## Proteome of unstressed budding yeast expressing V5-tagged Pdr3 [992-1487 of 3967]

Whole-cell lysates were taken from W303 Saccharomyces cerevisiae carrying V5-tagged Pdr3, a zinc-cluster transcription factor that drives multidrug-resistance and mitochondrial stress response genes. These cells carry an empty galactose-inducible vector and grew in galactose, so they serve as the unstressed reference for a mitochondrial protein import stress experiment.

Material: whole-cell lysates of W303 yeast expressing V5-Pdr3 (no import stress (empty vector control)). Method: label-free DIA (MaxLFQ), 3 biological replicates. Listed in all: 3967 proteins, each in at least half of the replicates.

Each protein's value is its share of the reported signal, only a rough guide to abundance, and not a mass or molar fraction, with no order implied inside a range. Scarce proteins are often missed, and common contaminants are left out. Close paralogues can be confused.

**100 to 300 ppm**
Symbol,Protein name
ARB1,ABC transporter ATP-binding protein ARB1
CAP2,F-actin-capping protein subunit beta
COX15,Heme A synthase COX15
CPS1,Carboxypeptidase S
CYC8,General transcriptional corepressor CYC8
DID2,Vacuolar protein-sorting-associated protein 46
DYN2,"Dynein light chain 1, cytoplasmic"
EMC1,ER membrane protein complex subunit 1
EMC4,ER membrane protein complex subunit 4
ERG4,Delta(24(24(1)))-sterol reductase ERG4
ERG8,Phosphomevalonate kinase
ERP1,Protein ERP1
ESS1,Peptidyl-prolyl cis-trans isomerase ESS1
FMP16,"Protein FMP16, mitochondrial"
GAD1,Glutamate decarboxylase
GOS1,Golgi SNAP receptor complex member 1
GUT1,Glycerol kinase
ISW2,ISWI chromatin-remodeling complex ATPase ISW2
KRE2,Glycolipid 2-alpha-mannosyltransferase
MKT1,Post-transcriptional regulator MKT1
MRPL8,Large ribosomal subunit protein bL17m
MRPS17,Small ribosomal subunit protein uS17m
NOG1,Nucleolar GTP-binding protein 1
PIS1,CDP-diacylglycerol--inositol 3-phosphatidyltransferase
POB3,FACT complex subunit POB3
POX1,Acyl-coenzyme A oxidase
PTC3,Protein phosphatase 2C homolog 3
RFA1,Replication factor A protein 1
RFA3,Replication factor A protein 3
RFS1,Protein RFS1
RKI1,Ribose-5-phosphate isomerase
RPA135,DNA-directed RNA polymerase I subunit RPA135
RPC19,DNA-directed RNA polymerases I and III subunit RPAC2
SDS24,Protein SDS24
SEC62,Translocation protein SEC62
SIT4,Serine/threonine-protein phosphatase PP1-1
SSE2,Heat shock protein homolog SSE2
SSO2,Protein SSO2
STO1,Nuclear cap-binding protein complex subunit 1
TFS1,Carboxypeptidase Y inhibitor
TPK2,cAMP-dependent protein kinase type 2
TRX3,"Thioredoxin-3, mitochondrial"
VAC8,Vacuolar protein 8
WBP1,Dolichyl-diphosphooligosaccharide--protein glycosyltransferase subunit WBP1
YFH1,"Frataxin homolog, mitochondrial"
YKE2,Prefoldin subunit 6
YMR027W,Damage-control phosphatase YMR027W
YMR124W,Uncharacterized protein YMR124W

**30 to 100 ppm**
Gene,Description
AAH1,Adenine deaminase
ABD1,mRNA cap guanine-N(7) methyltransferase
ABF1,ARS-binding factor 1
ABZ1,Aminodeoxychorismate synthase
ADE4,Amidophosphoribosyltransferase
ADE8,Phosphoribosylglycinamide formyltransferase
AIM18,"Altered inheritance of mitochondria protein 18, mitochondrial"
AIM2,Protein AIM2
AIM24,"Altered inheritance of mitochondria protein 24, mitochondrial"
AKL1,Serine/threonine-protein kinase AKL1
ALD2,Aldehyde dehydrogenase [NAD(P)+] 1
ALE1,Lysophospholipid acyltransferase
ALG11,"GDP-Man:Man(3)GlcNAc(2)-PP-Dol alpha-1,2-mannosyltransferase"
ALG2,"Alpha-1,3/1,6-mannosyltransferase ALG2"
ALG9,"Alpha-1,2-mannosyltransferase ALG9"
AMS1,Alpha-mannosidase
APD1,Actin patches distal protein 1
APE1,Vacuolar aminopeptidase 1
ARC15,Actin-related protein 2/3 complex subunit 5
ARC19,Actin-related protein 2/3 complex subunit 4
ARE2,Sterol O-acyltransferase 2
ARL1,ADP-ribosylation factor-like protein 1
ARO10,Transaminated amino acid decarboxylase
ARP4,Actin-related protein 4
ASF1,Histone chaperone ASF1
ASP1,L-asparaginase 1
ATG42,Vacuolar serine-type carboxypeptidase ATG42
ATG9,Autophagy-related protein 9
ATP12,"Protein ATP12, mitochondrial"
ATP19,"ATP synthase subunit K, mitochondrial"
ATX1,Copper chaperone ATX1
BAP3,Valine amino-acid permease
BDF1,Bromodomain-containing factor 1
BNA5,Kynureninase
BNA6,Nicotinate-nucleotide pyrophosphorylase [carboxylating]
BOI2,BEM1-interacting protein 2
BUD21,U3 small nucleolar RNA-associated protein 16
BUR6,Negative cofactor 2 complex subunit alpha
CAB1,Pantothenate kinase CAB1
CAB2,Phosphopantothenate--cysteine ligase CAB2
CAJ1,Protein CAJ1
CBC2,Nuclear cap-binding protein subunit 2
CBP4,Assembly factor CBP4
CCC1,Protein CCC1
CCR4,CCR4-Not complex 3'-5'-exoribonuclease subunit Ccr4
CCS1,Superoxide dismutase 1 copper chaperone
CDC1,Cell division control protein 1
CDC11,Cell division control protein 11
CEM1,3-oxoacyl-[acyl-carrier-protein] synthase homolog
CET1,mRNA-capping enzyme subunit beta
CKA2,Casein kinase II subunit alpha'
CKI1,Choline kinase
CMP2,Serine/threonine-protein phosphatase 2B catalytic subunit A2
COQ8,"Atypical kinase COQ8, mitochondrial"
COQ9,"Ubiquinone biosynthesis protein COQ9, mitochondrial"
COT1,Vacuolar zinc transporter COT1
COX11,"Cytochrome c oxidase assembly protein COX11, mitochondrial"
COX20,"Cytochrome c oxidase assembly protein COX20, mitochondrial"
COY1,Protein CASP
CRH1,Congo red hypersensitive protein 1
CRM1,Exportin-1
CRP1,Cruciform DNA-recognizing protein 1
CSE1,Importin alpha re-exporter
CSR1,Phosphatidylinositol transfer protein CSR1
CTS1,Endochitinase
CYM1,"Presequence protease, mitochondrial"
CYT2,Holocytochrome-c1 synthase
DAP1,Damage response protein 1
DAP2,Dipeptidyl aminopeptidase B
DIC1,Mitochondrial dicarboxylate transporter
DJP1,DnaJ-like protein 1
DOA1,Protein DOA1
DPL1,Sphingosine-1-phosphate lyase
DRE2,Fe-S cluster assembly protein DRE2
DRS1,ATP-dependent RNA helicase DRS1
DTD1,D-aminoacyl-tRNA deacylase
"DUR1,2",Urea amidolyase
DUS3,tRNA-dihydrouridine(47) synthase [NAD(P)(+)]
EAP1,Protein EAP1
EBP2,rRNA-processing protein EBP2
EFM4,Protein-lysine N-methyltransferase EFM4
EHD3,Small ribosomal subunit protein mS47
EIS1,Eisosome protein 1
ELO1,Fatty acid elongase 1
ELO2,Fatty acid elongase 2
ELP2,Elongator complex protein 2
EMC2,ER membrane protein complex subunit 2
EMG1,Ribosomal RNA small subunit methyltransferase NEP1
EMW1,Essential for maintenance of the cell wall protein 1
ERG12,Mevalonate kinase
ERG5,C-22 sterol desaturase ERG5
ERP2,Protein ERP2
ERV46,ER-derived vesicles protein ERV46
EXG2,"Glucan 1,3-beta-glucosidase 2"
EXP1,ER export of PMA1 protein 1
FBP1,"Fructose-1,6-bisphosphatase"
FKH2,Fork head protein homolog 2
FLC2,Flavin carrier protein 2
FMP10,Uncharacterized mitochondrial membrane protein FMP10
FMP41,"Oxaloacetate tautomerase FMP41, mitochondrial"
FOX2,Peroxisomal hydratase-dehydrogenase-epimerase
FRA1,Putative Xaa-Pro aminopeptidase FRA1
FSF1,Sideroflexin FSF1
GAL80,Galactose/lactose metabolism regulatory protein GAL80
GAS3,"Probable 1,3-beta-glucanosyltransferase GAS3"
GCD1,Translation initiation factor eIF2B subunit gamma
GCD2,Translation initiation factor eIF2B subunit delta
GCR1,Glycolytic genes transcriptional activator GCR1
GCS1,ADP-ribosylation factor GTPase-activating protein GCS1
GDA1,Guanosine-diphosphatase
GET1,Golgi to ER traffic protein 1
GET2,Golgi to ER traffic protein 2
GIM5,Prefoldin subunit 5
GIR2,Protein GIR2
GIS2,Zinc finger protein GIS2
GLO1,Glyoxalase I
GLO3,ADP-ribosylation factor GTPase-activating protein GLO3
GNA1,Glucosamine 6-phosphate N-acetyltransferase
GNP1,High-affinity glutamine permease
GPP2,Glycerol-1-phosphate phosphohydrolase 2
GRH1,GRASP65 homolog protein 1
GSH2,Glutathione synthetase GSH2
GSY2,Glycogen [starch] synthase isoform 2
HBN1,Putative nitroreductase HBN1
HBT1,Protein HBT1
HEK2,Heterogeneous nuclear rnp K-like protein 2
HEM13,Oxygen-dependent coproporphyrinogen-III oxidase
HEM3,Porphobilinogen deaminase
HGH1,Protein HGH1
HMG1,3-hydroxy-3-methylglutaryl-coenzyme A reductase 1
HMO1,High mobility group protein 1
HOG1,Mitogen-activated protein kinase HOG1
HPT1,Hypoxanthine-guanine phosphoribosyltransferase
HRI1,Protein HRI1
HSM3,DNA mismatch repair protein HSM3
HSP31,Glutathione-independent glyoxalase HSP31
ICP55,Intermediate cleaving peptidase 55
IKI3,Elongator complex protein 1
IMG1,Large ribosomal subunit protein bL19m
IMG2,Large ribosomal subunit protein mL49
ISM1,"Isoleucine--tRNA ligase, mitochondrial"
ISN1,IMP-specific 5'-nucleotidase 1
KAE1,tRNA N6-adenosine threonylcarbamoyltransferase
KIN1,Serine/threonine protein kinase KIN1
KKQ8,Probable serine/threonine-protein kinase KKQ8
KRE5,Killer toxin-resistance protein 5
KRR1,KRR1 small subunit processome component
KTR1,"Alpha-1,2 mannosyltransferase KTR1"
LAP2,Leucine aminopeptidase 2
LCB1,Serine palmitoyltransferase 1
LCB2,Serine palmitoyltransferase 2
LEO1,RNA polymerase-associated protein LEO1
LEU9,"2-isopropylmalate synthase 2, mitochondrial"
LSB1,LAS seventeen-binding protein 1
LSB5,LAS seventeen-binding protein 5
LSM12,Protein LSM12
LSM4,LSM complex subunit LSM4
LSM6,LSM complex subunit LSM6
LSM7,LSM complex subunit LSM7
LYS20,"Homocitrate synthase, cytosolic isozyme"
LYS4,"Homoaconitase, mitochondrial"
MAD1,Spindle assembly checkpoint component MAD1
MAP1,Methionine aminopeptidase 1
MAS2,Mitochondrial-processing peptidase subunit alpha
MBA1,"Inner membrane mitoribosome receptor MBA1, mitochondrial"
MCM6,DNA replication licensing factor MCM6
MDY2,Ubiquitin-like protein MDY2
MED4,Mediator of RNA polymerase II transcription subunit 4
MET10,Sulfite reductase [NADPH] flavoprotein component
MET12,Methylenetetrahydrofolate reductase 1
MET18,DNA repair/transcription protein MET18/MMS19
MET22,"3'(2'),5'-bisphosphate nucleotidase"
MET7,Folylpolyglutamate synthase
MEU1,S-methyl-5'-thioadenosine phosphorylase
MHO1,MEMO1 family protein MHO1
MHR1,Large ribosomal subunit protein mL67
MIC27,MICOS complex subunit MIC27
MMS2,Ubiquitin-conjugating enzyme variant MMS2
MNN2,"Alpha-1,2-mannosyltransferase MNN2"
MNN5,"Alpha-1,2-mannosyltransferase MNN5"
MON2,Protein MON2
MRI1,Methylthioribose-1-phosphate isomerase
MRP13,Small ribosomal subunit protein mS27
MRP2,Small ribosomal subunit protein uS14m
MRP20,Large ribosomal subunit protein uL23m
MRP4,Small ribosomal subunit protein uS2m
MRP51,Small ribosomal subunit protein bS1m
MRPL11,Large ribosomal subunit protein uL10m
MRPL15,Large ribosomal subunit protein mL57
MRPL19,Large ribosomal subunit protein uL11m
MRPL20,Large ribosomal subunit protein mL58
MRPL22,Large ribosomal subunit protein uL22m
MRPL23,Large ribosomal subunit protein uL13m
MRPL24,Large ribosomal subunit protein bL28m
MRPL25,Large ribosomal subunit protein mL59
MRPL28,Large ribosomal subunit protein mL40
MRPL31,Large ribosomal subunit protein mL60
MRPL33,Large ribosomal subunit protein uL30m
MRPL38,Large ribosomal subunit protein uL14m
MRPL4,Large ribosomal subunit protein uL29m
MRPL50,Large ribosomal subunit protein bL9m
MRPL51,Large ribosomal subunit protein mL43
MRPL7,Large ribosomal subunit protein uL5m
MRPL9,Large ribosomal subunit protein uL3m
MRPS5,Small ribosomal subunit protein uS5m
MRPS9,Small ribosomal subunit protein uS9m
MRS6,Rab proteins geranylgeranyltransferase component A
MSC3,Meiotic sister-chromatid recombination protein 3
MSC7,Putative aldehyde dehydrogenase-like protein YHR039C
MSS51,"Protein MSS51, mitochondrial"
MTC5,Maintenance of telomere capping protein 5
MXR1,Peptide methionine sulfoxide reductase
MYO4,Myosin-4
MYO5,Myosin-5
NAB2,Nuclear polyadenylated RNA-binding protein NAB2
NAB3,Nuclear polyadenylated RNA-binding protein 3
NAM9,Small ribosomal subunit protein uS4m
NAS6,Probable 26S proteasome regulatory subunit p28
NBR9,Endonuclease NBR9
NCE103,Carbonic anhydrase
NDC80,Kinetochore protein NDC80
NGR1,Negative growth regulatory protein NGR1
NHP6B,Non-histone chromosomal protein 6B
NIC96,Nucleoporin NIC96
NIP7,60S ribosome subunit biogenesis protein NIP7
NIT3,Omega-amidase NIT3
NMA111,Pro-apoptotic serine protease NMA111
NMD3,60S ribosomal export protein NMD3
NMT1,Glycylpeptide N-tetradecanoyltransferase
NOP13,Nucleolar protein 13
NOP56,Nucleolar protein 56
NPA3,GPN-loop GTPase 1
NPY1,NAD-capped RNA hydrolase NPY1
NSA2,Ribosome biogenesis protein NSA2
NSG2,Protein NSG2
NTH1,Cytosolic neutral trehalase
NUP1,Nucleoporin NUP1
NUP133,Nucleoporin NUP133
NUP57,Nucleoporin NUP57
NUP60,Nucleoporin NUP60
ODC2,Mitochondrial 2-oxodicarboxylate carrier 2
OM14,Mitochondrial outer membrane protein OM14
OPI1,Transcriptional repressor OPI1
ORM1,Protein ORM1
OSH7,Oxysterol-binding protein homolog 7
OST1,Dolichyl-diphosphooligosaccharide--protein glycosyltransferase subunit 1
OST3,Dolichyl-diphosphooligosaccharide--protein glycosyltransferase subunit 3
OXA1,Mitochondrial inner membrane protein OXA1
PAC10,Prefoldin subunit 3
PAF1,RNA polymerase II-associated protein 1
PAI3,Protease A inhibitor 3
PAN1,Actin cytoskeleton-regulatory complex protein PAN1
PAN5,2-dehydropantoate 2-reductase
PAP2,Poly(A) RNA polymerase protein 2
PAT1,Deadenylation-dependent mRNA-decapping factor PAT1
PBP4,Protein PBP4
PCM1,Phosphoacetylglucosamine mutase
PEP1,Vacuolar protein sorting/targeting protein VPS10
PEP3,Vacuolar membrane protein PEP3
PEX19,Peroxisomal membrane protein import receptor PEX19
PEX21,Peroxisomal protein PEX21
PGA3,Plasma membrane-associated coenzyme Q6 reductase PGA3
PGM1,Phosphoglucomutase 1
PHO85,Cyclin-dependent protein kinase PHO85
PHO86,Inorganic phosphate transporter PHO86
PHO91,Low-affinity phosphate transporter PHO91
PIN3,[PSI+] inducibility protein 3
PIN4,RNA-binding protein PIN4
PLP2,Phosducin-like protein 2
PMR1,Calcium-transporting ATPase 1
PMT4,Dolichyl-phosphate-mannose--protein mannosyltransferase 4
PNO1,Pre-rRNA-processing protein PNO1
PNP1,Purine nucleoside phosphorylase
POS5,"NADH kinase POS5, mitochondrial"
POT1,"3-ketoacyl-CoA thiolase, peroxisomal"
PPA2,"Inorganic pyrophosphatase, mitochondrial"
PPH22,Serine/threonine-protein phosphatase PP2A-2 catalytic subunit
PPT1,Serine/threonine-protein phosphatase T
PRP18,Pre-mRNA-splicing factor 18
PRP19,Pre-mRNA-processing factor 19
PRP45,Pre-mRNA-processing protein 45
PRS2,Ribose-phosphate pyrophosphokinase 2
PSD1,"Phosphatidylserine decarboxylase proenzyme 1, mitochondrial"
PSE1,Importin subunit beta-3
PSG1,PMA1 stabilization in the Golgi protein 1
PTH2,Peptidyl-tRNA hydrolase 2
PTK2,Serine/threonine-protein kinase PTK2/STK2
PUP3,Proteasome subunit beta type-3
PXP2,Peroxisomal protein 2
PYK2,Pyruvate kinase 2
RAX2,Bud site selection protein RAX2
RBD2,Rhomboid-type serine protease 2
RBK1,Ribokinase
RCF1,"Respiratory supercomplex factor 1, mitochondrial"
RCK2,Serine/threonine-protein kinase RCK2
RDL2,"Thiosulfate sulfurtransferase RDL2, mitochondrial"
REP1,Partitioning protein REP1
REP2,Partitioning protein REP2
RER1,Protein RER1
RET3,Coatomer subunit zeta
RFA2,Replication factor A protein 2
RFC3,Replication factor C subunit 3
RGI1,Respiratory growth induced protein 1
RHO5,GTP-binding protein RHO5
RIB1,GTP cyclohydrolase-2
RIB5,Riboflavin synthase
RLP24,Ribosome biogenesis protein RLP24
RLP7,Ribosome biogenesis protein RLP7
RML2,Large ribosomal subunit protein uL2m
RNA15,mRNA 3'-end-processing protein RNA15
RNH70,RNA exonuclease 1
RPA43,DNA-directed RNA polymerase I subunit RPA43
RPB4,DNA-directed RNA polymerase II subunit RPB4
RPB7,DNA-directed RNA polymerase II subunit RPB7
RPN13,26S proteasome regulatory subunit RPN13
RSM10,Small ribosomal subunit protein uS10m
RSM19,Small ribosomal subunit protein uS19m
RSM23,Small ribosomal subunit protein mS29
RSM27,Small ribosomal subunit protein mS33
RSM28,Small ribosomal subunit protein mS46
RTC5,Restriction of telomere capping protein 5
RTN2,Reticulon-like protein 2
RTT103,Regulator of Ty1 transposition protein 103
RVS161,Reduced viability upon starvation protein 161
SCD6,Protein SCD6
SCM4,Protein SCM4
SCO1,"Protein SCO1, mitochondrial"
SDH5,"Succinate dehydrogenase assembly factor 2, mitochondrial"
SDH7,"Succinate dehydrogenase assembly factor 3, mitochondrial"
SDS22,Protein phosphatase 1 regulatory subunit SDS22
SDS23,Protein SDS23
SEC22,Protein transport protein SEC22
SEC66,Translocation protein SEC66
SEC7,ADP-ribosylation factor guanine nucleotide-exchange factor SEC7
SER1,Phosphoserine aminotransferase
SER33,D-3-phosphoglycerate dehydrogenase 2
SFB3,SED5-binding protein 3
SFC1,Succinate/fumarate mitochondrial transporter
SFT2,Protein transport protein SFT2
SHE10,Outer spore wall assembly protein SHE10
SHR3,Secretory component protein SHR3
SHS1,Seventh homolog of septin 1
SIM1,Probable secreted beta-glucosidase SIM1
SIN3,Transcriptional regulatory protein SIN3
SIN4,Mediator of RNA polymerase II transcription subunit 16
SKG3,Protein SKG3
SKI2,Antiviral helicase SKI2
SLG1,Protein SLG1
SLT2,Mitogen-activated protein kinase SLT2/MPK1
SMC6,Structural maintenance of chromosomes protein 6
SML1,Ribonucleotide reductase inhibitor protein SML1
SNF1,Carbon catabolite-derepressing protein kinase
SNF12,Transcription regulatory protein SNF12
SNF4,5'-AMP-activated protein kinase subunit gamma
SNU114,Pre-mRNA-splicing factor SNU114
SOL1,6-phosphogluconolactonase-like protein 1
SOL2,6-phosphogluconolactonase-like protein 2
SPA2,Protein SPA2
SPC3,Signal peptidase complex subunit 3
SPT15,TATA-box-binding protein
SPT6,Transcription elongation factor SPT6
SQT1,Ribosome assembly protein SQT1
SRC1,Inner nuclear membrane protein SRC1
SRP54,Signal recognition particle subunit SRP54
SRP68,Signal recognition particle subunit SRP68
SRP72,Signal recognition particle subunit SRP72
STF1,"F(1)-ATPase inhibitor STF1, mitochondrial"
STF2,ATPase-stabilizing factor 15 kDa protein
STT3,Dolichyl-diphosphooligosaccharide--protein glycosyltransferase subunit STT3
STV1,"V-type proton ATPase subunit a, Golgi isoform"
SUB1,RNA polymerase II transcriptional coactivator SUB1
SUI3,Eukaryotic translation initiation factor 2 subunit beta
SUR2,Sphingolipid C4-hydroxylase SUR2
SVF1,Ceramide-binding protein SVF1
SWD2,COMPASS component SWD2
SWI3,SWI/SNF complex subunit SWI3
SWP1,Dolichyl-diphosphooligosaccharide--protein glycosyltransferase subunit SWP1
SYP1,Suppressor of yeast profilin deletion
TAF12,SAGA complex/transcription factor TFIID complex subunit TAF12
TAH1,TPR repeat-containing protein associated with Hsp90
TCB3,Tricalbin-3
TDA3,Putative oxidoreductase TDA3
TGL1,Sterol esterase TGL1
TIF4632,Eukaryotic initiation factor 4F subunit p130
TIM23,Mitochondrial import inner membrane translocase subunit TIM23
TLG1,t-SNARE affecting a late Golgi compartment protein 1
TMA22,Translation machinery-associated protein 22
TMT1,Trans-aconitate 3-methyltransferase
TOA1,Transcription initiation factor IIA large subunit
TOH1,"Probable circularly permuted 1,3-beta-glucanase YJL171C"
TOM5,Mitochondrial import receptor subunit TOM5
TOR1,Serine/threonine-protein kinase TOR1
TOS1,"Probable circularly permuted 1,3-beta-glucanase TOS1"
TPA1,"Prolyl 3,4-dihydroxylase TPA1"
TRM1,"tRNA (guanine(26)-N(2))-dimethyltransferase, mitochondrial"
TRM8,tRNA (guanine-N(7)-)-methyltransferase
TRP4,Anthranilate phosphoribosyltransferase
TUM1,Thiosulfate sulfurtransferase TUM1
TWF1,Twinfilin-1
TYW1,S-adenosyl-L-methionine-dependent tRNA 4-demethylwyosine synthase
UBA4,Adenylyltransferase and sulfurtransferase UBA4
UBC7,Ubiquitin-conjugating enzyme E2 7
UBP1,Ubiquitin carboxyl-terminal hydrolase 1
UBP16,Ubiquitin carboxyl-terminal hydrolase 16
UBP2,Ubiquitin carboxyl-terminal hydrolase 2
URA8,CTP synthase 2
URB1,Nucleolar pre-ribosomal-associated protein 1
URE2,Transcriptional regulator URE2
USO1,Intracellular protein transport protein USO1
UTP14,U3 small nucleolar RNA-associated protein 14
UTP21,U3 small nucleolar RNA-associated protein 21
UTR1,NAD(+) kinase
UTR4,Enolase-phosphatase E1
VPS13,Intermembrane lipid transfer protein VPS13
VPS34,Phosphatidylinositol 3-kinase VPS34
VPS4,Vacuolar protein sorting-associated protein 4
VPS5,Vacuolar protein sorting-associated protein 5
VSB1,Vacuolar basic amino acid transporter VSB1
VTC1,Vacuolar transporter chaperone complex subunit 1
VTC4,Vacuolar transporter chaperone complex subunit 4
VTI1,t-SNARE VTI1
WHI2,Growth regulation protein
WHI4,Protein WHI4
WWM1,WW domain-containing protein WWM1
YAT1,Putative mitochondrial carnitine O-acetyltransferase
YAT2,Carnitine O-acetyltransferase YAT2
YBR053C,Uncharacterized protein YBR053C
YBR085C-A,Uncharacterized protein YBR085C-A
YBT1,ATP-dependent bile acid permease
YCR090C,UPF0587 protein YCR090C
YDL144C,Uncharacterized protein YDL144C
YDR476C,Uncharacterized protein YDR476C
YFR006W,Uncharacterized peptidase YFR006W
YGR021W,Probable transcriptional regulatory protein HAH1
YKR018C,IML2-like protein YKR018C
YLH47,"LETM1 domain-containing protein YLH47, mitochondrial"
YLR225C,Uncharacterized SVF1-like protein YLR225C
YME1,Mitochondrial inner membrane i-AAA protease supercomplex subunit YME1
YME2,Mitochondrial escape protein 2
YMR196W,Uncharacterized protein YMR196W
YMR31,"Alpha-ketoglutarate dehydrogenase subunit 4, mitochondrial"
YNL247W,Cysteine--tRNA ligase
YOL057W,Probable dipeptidyl peptidase 3
YOL098C,Uncharacterized protein YOL098C
YPK1,Serine/threonine-protein kinase YPK1
YTA12,Mitochondrial inner membrane m-AAA protease component YTA12
YTM1,Ribosome biogenesis protein YTM1
ZRC1,Vacuolar zinc transporter ZRC1